# 6-beta-Hydroxylithocholic acid

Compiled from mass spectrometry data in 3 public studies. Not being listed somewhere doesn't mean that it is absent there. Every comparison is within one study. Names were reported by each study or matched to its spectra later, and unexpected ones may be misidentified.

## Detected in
- blood plasma (Mus musculus) [1 study]
- blood plasma (Mus musculus with Plasmodium chabaudi) [1 study]
- colon contents (Mus musculus) [1 study]
- blood serum (Mus musculus) [1 study]
- cecal contents (Mus musculus) [1 study]
- colon mucosa (Mus musculus) [1 study]

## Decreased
- restraint stress (collected immediately) vs naive [caecal contents of adult male colonized germ-free C57BL/6J mice]: 3x (n=7)